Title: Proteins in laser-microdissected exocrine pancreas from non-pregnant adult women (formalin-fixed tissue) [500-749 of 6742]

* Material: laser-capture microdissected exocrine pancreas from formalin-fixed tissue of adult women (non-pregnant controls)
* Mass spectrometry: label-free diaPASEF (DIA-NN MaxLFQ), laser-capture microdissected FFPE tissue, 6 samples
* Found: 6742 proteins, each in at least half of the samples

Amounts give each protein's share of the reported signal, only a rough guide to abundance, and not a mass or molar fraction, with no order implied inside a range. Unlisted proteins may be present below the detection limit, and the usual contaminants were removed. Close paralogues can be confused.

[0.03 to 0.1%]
gene	protein
AHCYL1	S-adenosylhomocysteine hydrolase-like protein 1
AKR1C3	Aldo-keto reductase family 1 member C3
ANXA7	Annexin A7
AOX1	Aldehyde oxidase
ARPC5	Actin-related protein 2/3 complex subunit 5
ATIC	Bifunctional purine biosynthesis protein ATIC
ATP5F1D	ATP synthase F(1) complex subunit delta, mitochondrial
ATP5F1E/ATP5F1EP2	ATP synthase F(1) complex subunit epsilon, mitochondrial
ATP5PD	ATP synthase peripheral stalk subunit d, mitochondrial
ATP5PO	ATP synthase peripheral stalk subunit OSCP, mitochondrial
AZGP1	Zinc-alpha-2-glycoprotein
BCAP31	B-cell receptor-associated protein 31
BCAT2	Branched-chain-amino-acid aminotransferase, mitochondrial
CA2	Carbonic anhydrase 2
CAPZB	F-actin-capping protein subunit beta
CCT2	T-complex protein 1 subunit beta
CMPK1	UMP-CMP kinase
CNOT3	CCR4-NOT transcription complex subunit 3
CNPY2	Protein canopy homolog 2
COL15A1	Collagen alpha-1(XV) chain
COX5B	Cytochrome c oxidase subunit 5B, mitochondrial
CPNE3	Copine-3
CSRP1	Cysteine and glycine-rich protein 1
CSTB	Cystatin-B
DCN	Decorin
DDRGK1	DDRGK domain-containing protein 1
DDX1	ATP-dependent RNA helicase DDX1
DDX6	Probable ATP-dependent RNA helicase DDX6
DLD	Dihydrolipoyl dehydrogenase, mitochondrial
DPEP1	Dipeptidase 1
DYNC1H1	Cytoplasmic dynein 1 heavy chain 1
DYNC1I2	Cytoplasmic dynein 1 intermediate chain 2
ECH1	Delta(3,5)-Delta(2,4)-dienoyl-CoA isomerase, mitochondrial
EIF3C	Eukaryotic translation initiation factor 3 subunit C
EIF3E	Eukaryotic translation initiation factor 3 subunit E
EIF3G	Eukaryotic translation initiation factor 3 subunit G
EML4	Echinoderm microtubule-associated protein-like 4
ERGIC1	Endoplasmic reticulum-Golgi intermediate compartment protein 1
ERO1A	ERO1-like protein alpha
ERP44	Endoplasmic reticulum resident protein 44
FH	Fumarate hydratase, mitochondrial
FKBP1A	Peptidyl-prolyl cis-trans isomerase FKBP1A
GFUS	GDP-L-fucose synthase
GLOD4	Glyoxalase domain-containing protein 4
GSN	Gelsolin
GSTM3	Glutathione S-transferase Mu 3
HADH	Hydroxyacyl-coenzyme A dehydrogenase, mitochondrial
HDGF	Hepatoma-derived growth factor
HNRNPL	Heterogeneous nuclear ribonucleoprotein L
IMPDH2	Inosine-5'-monophosphate dehydrogenase 2
IQGAP2	Ras GTPase-activating-like protein IQGAP2
KCTD14	BTB/POZ domain-containing protein KCTD14
LARS1	Leucine--tRNA ligase, cytoplasmic
LASP1	LIM and SH3 domain protein 1
LRRC47	Leucine-rich repeat-containing protein 47
NAGK	N-acetyl-D-glucosamine kinase
NDUFA4	Cytochrome c oxidase subunit NDUFA4
NDUFS8	NADH dehydrogenase [ubiquinone] iron-sulfur protein 8, mitochondrial
NDUFV2	NADH dehydrogenase [ubiquinone] flavoprotein 2, mitochondrial
NIBAN1	Protein Niban 1
NID1	Nidogen-1
NOMO1	BOS complex subunit NOMO1
NUCB2	Nucleobindin-2
OTUB1	Ubiquitin thioesterase OTUB1
PAFAH1B1	Platelet-activating factor acetylhydrolase IB subunit beta
PAFAH1B3	Platelet-activating factor acetylhydrolase IB subunit alpha1
PDXK	Pyridoxal kinase
PMM2	Phosphomannomutase 2
PPT1	Palmitoyl-protein thioesterase 1
PRKAR2A	cAMP-dependent protein kinase type II-alpha regulatory subunit
PRPF19	Pre-mRNA-processing factor 19
PSMD9	26S proteasome non-ATPase regulatory subunit 9
PURA	Transcriptional activator protein Pur-alpha
RAB5C	Ras-related protein Rab-5C
RBM3	RNA-binding protein 3
RBMX	RNA-binding motif protein, X chromosome
RPL36AL	Ribosomal protein eL42-like
RPL38	Large ribosomal subunit protein eL38
RPS27L	Ribosomal protein eS27-like
SARDH	Sarcosine dehydrogenase, mitochondrial
SEC61A1	Protein transport protein Sec61 subunit alpha isoform 1
SLC4A4	Electrogenic sodium bicarbonate cotransporter 1
SNRPB	Small nuclear ribonucleoprotein-associated proteins B and B'
SNRPE	Small nuclear ribonucleoprotein E
SORBS2	Sorbin and SH3 domain-containing protein 2
SPTBN1	Spectrin beta chain, non-erythrocytic 1
SRP68	Signal recognition particle subunit SRP68
SRSF1	Serine/arginine-rich splicing factor 1
SRSF2	Serine/arginine-rich splicing factor 2
SSBP1	Single-stranded DNA-binding protein, mitochondrial
STARD10	START domain-containing protein 10
SURF4	Surfeit locus protein 4
SYNCRIP	Heterogeneous nuclear ribonucleoprotein Q
TARS1	Threonine--tRNA ligase 1, cytoplasmic
TMEM205	Transmembrane protein 205
TMPO	Lamina-associated polypeptide 2, isoforms beta/gamma
TXNDC17	Thioredoxin domain-containing protein 17
UBE2N	Ubiquitin-conjugating enzyme E2 N
UBE2V1	Ubiquitin-conjugating enzyme E2 variant 1
UGDH	UDP-glucose 6-dehydrogenase
USO1	General vesicular transport factor p115
WDR1	WD repeat-containing protein 1

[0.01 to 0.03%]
symbol	description
ACLY	ATP-citrate synthase
ACTN1	Alpha-actinin-1
ACTR2	Actin-related protein 2
ACTR3	Actin-related protein 3
AK1	Adenylate kinase isoenzyme 1
AK3	GTP:AMP phosphotransferase AK3, mitochondrial
ALDH7A1	Alpha-aminoadipic semialdehyde dehydrogenase
ALG2	Alpha-1,3/1,6-mannosyltransferase ALG2
ALG5	Dolichyl-phosphate beta-glucosyltransferase
ANPEP	Aminopeptidase N
ANXA11	Annexin A11
AOC3	Amine oxidase [copper-containing] 3
AP2S1	AP-2 complex subunit sigma
ARF6	ADP-ribosylation factor 6
ATP2A2	Sarcoplasmic/endoplasmic reticulum calcium ATPase 2
ATP5F1C	ATP synthase F(1) complex subunit gamma, mitochondrial
ATP5ME	ATP synthase F(0) complex subunit e, mitochondrial
ATP5MG	ATP synthase F(0) complex subunit g, mitochondrial
ATP5PF	ATP synthase peripheral stalk subunit F6, mitochondrial
ATP6V1A	V-type proton ATPase catalytic subunit A
BLVRB	Flavin reductase (NADPH)
BSG	Basigin
CALU	Calumenin
CAP1	Adenylyl cyclase-associated protein 1
CBR3	Carbonyl reductase [NADPH] 3
CCT5	T-complex protein 1 subunit epsilon
CCT6A	T-complex protein 1 subunit zeta
CCT6B	T-complex protein 1 subunit zeta-2
CCT7	T-complex protein 1 subunit eta
CDC42	Cell division control protein 42 homolog
CHID1	Chitinase domain-containing protein 1
CLU	Clusterin
COMTD1	Catechol O-methyltransferase domain-containing protein 1
COX7A2	Cytochrome c oxidase subunit 7A2, mitochondrial
CYCS	Cytochrome c
DCTN2	Dynactin subunit 2
DCXR	L-xylulose reductase
DES	Desmin
DHRS7	Dehydrogenase/reductase SDR family member 7
DNAJC3	DnaJ homolog subfamily C member 3
DPP7	Dipeptidyl peptidase 2
DSTN	Destrin
ECHDC1	Ethylmalonyl-CoA decarboxylase
ECI1	Enoyl-CoA delta isomerase 1, mitochondrial
EFHD2	EF-hand domain-containing protein D2
EHD4	EH domain-containing protein 4
EIF3B	Eukaryotic translation initiation factor 3 subunit B
EIF3F	Eukaryotic translation initiation factor 3 subunit F
EIF4B	Eukaryotic translation initiation factor 4B
EIF5	Eukaryotic translation initiation factor 5
ETF1	Eukaryotic peptide chain release factor subunit 1
ETFA	Electron transfer flavoprotein subunit alpha, mitochondrial
FARSA	Phenylalanine--tRNA ligase alpha subunit
FBP1	Fructose-1,6-bisphosphatase 1
FUBP1	Far upstream element-binding protein 1
GAMT	Guanidinoacetate N-methyltransferase
GARS1	Glycine--tRNA ligase
GET3	ATPase GET3
GNAI3	Guanine nucleotide-binding protein G(i) subunit alpha-3
GNAS	Guanine nucleotide-binding protein G(s) subunit alpha isoforms XLas
GNG12	Guanine nucleotide-binding protein G(I)/G(S)/G(O) subunit gamma-12
GOT1	Aspartate aminotransferase, cytoplasmic
H2AC4/H2AC25/H2AC6	Histone H2A type 1-B/E
HBA1	Hemoglobin subunit alpha
HINT2	Adenosine 5'-monophosphoramidase HINT2
HLA-B	HLA class I histocompatibility antigen, B alpha chain
HNRNPUL2	Heterogeneous nuclear ribonucleoprotein U-like protein 2
ILF3	Interleukin enhancer-binding factor 3
KCTD12	BTB/POZ domain-containing protein KCTD12
KHSRP	Far upstream element-binding protein 2
LAMA2	Laminin subunit alpha-2
LAMA5	Laminin subunit alpha-5
LSM3	U6 snRNA-associated Sm-like protein LSm3
MAGT1	Dolichyl-diphosphooligosaccharide--protein glycosyltransferase subunit MAGT1
MAOA	Amine oxidase [flavin-containing] A
MAPK1	Mitogen-activated protein kinase 1
MARS1	Methionine--tRNA ligase, cytoplasmic
MCCC2	Methylcrotonoyl-CoA carboxylase beta chain, mitochondrial
MCTS1	Malignant T-cell-amplified sequence 1
MTHFD1	C-1-tetrahydrofolate synthase, cytoplasmic
MVP	Major vault protein
MYL9	Myosin regulatory light polypeptide 9
MYO1B	Unconventional myosin-Ib
MYO1C	Unconventional myosin-Ic
NAMPT	Nicotinamide phosphoribosyltransferase
NDUFS1	NADH-ubiquinone oxidoreductase 75 kDa subunit, mitochondrial
NDUFV1	NADH dehydrogenase [ubiquinone] flavoprotein 1, mitochondrial
NIPSNAP2	Protein NipSnap homolog 2
NIT1	Deaminated glutathione amidase
NONO	Non-POU domain-containing octamer-binding protein
NOP56	Nucleolar protein 56
OGDH	2-oxoglutarate dehydrogenase complex component E1
OGN	Mimecan
OLA1	Obg-like ATPase 1
PACSIN2	Protein kinase C and casein kinase substrate in neurons protein 2
PCYOX1	Prenylcysteine oxidase 1
PDCD6IP	Programmed cell death 6-interacting protein
PGAM1	Phosphoglycerate mutase 1
PGD	6-phosphogluconate dehydrogenase, decarboxylating
PLP2	Proteolipid protein 2
PLPBP	Pyridoxal phosphate homeostasis protein
PPP2CB	Serine/threonine-protein phosphatase 2A catalytic subunit beta isoform
PREB	Guanine nucleotide-exchange factor SEC12
PSMA5	Proteasome subunit alpha type-5
PSMA6	Proteasome subunit alpha type-6
PSMB1	Proteasome subunit beta type-1
PSMD11	26S proteasome non-ATPase regulatory subunit 11
PSMD6	26S proteasome non-ATPase regulatory subunit 6
PTBP1	Polypyrimidine tract-binding protein 1
QARS1	Glutamine--tRNA ligase
QDPR	Dihydropteridine reductase
RAB10	Ras-related protein Rab-10
RAB6A	Ras-related protein Rab-6A
RAD23B	UV excision repair protein RAD23 homolog B
RBBP7	Histone-binding protein RBBP7
RBM39	RNA-binding protein 39
REEP5	Receptor expression-enhancing protein 5
RPL37A	Large ribosomal subunit protein eL43
SAMHD1	Deoxynucleoside triphosphate triphosphohydrolase SAMHD1
SARS1	Serine--tRNA ligase, cytoplasmic
SCARB2	Lysosome membrane protein 2
SCLY	Selenocysteine lyase
SDHA	Succinate dehydrogenase [ubiquinone] flavoprotein subunit, mitochondrial
SDHB	Succinate dehydrogenase [ubiquinone] iron-sulfur subunit, mitochondrial
SEC24C	Protein transport protein Sec24C
SERBP1	SERPINE1 mRNA-binding protein 1
SH3BGRL3	SH3 domain-binding glutamic acid-rich-like protein 3
SNRNP70	U1 small nuclear ribonucleoprotein 70 kDa
SNRPD1	Small nuclear ribonucleoprotein Sm D1
SNRPGP15/SNRPG	Putative small nuclear ribonucleoprotein G-like protein 15
SOD3	Extracellular superoxide dismutase [Cu-Zn]
SRP14	Signal recognition particle 14 kDa protein
SRPRA	Signal recognition particle receptor subunit alpha
ST13	Hsc70-interacting protein
STT3B	Dolichyl-diphosphooligosaccharide--protein glycosyltransferase subunit STT3B
TBCK	TBC domain-containing protein kinase-like protein
TKFC	Triokinase/FMN cyclase
TLN1	Talin-1
TMEM214	Transmembrane protein 214
TMEM33	Transmembrane protein 33
TPM2	Tropomyosin beta chain
TPM3	Tropomyosin alpha-3 chain
TRIM28	Transcription intermediary factor 1-beta
U2AF1	Splicing factor U2AF 35 kDa subunit
U2AF2	Splicing factor U2AF 65 kDa subunit
UGP2	UTP--glucose-1-phosphate uridylyltransferase
VPS35	Vacuolar protein sorting-associated protein 35
YARS1	Tyrosine--tRNA ligase, cytoplasmic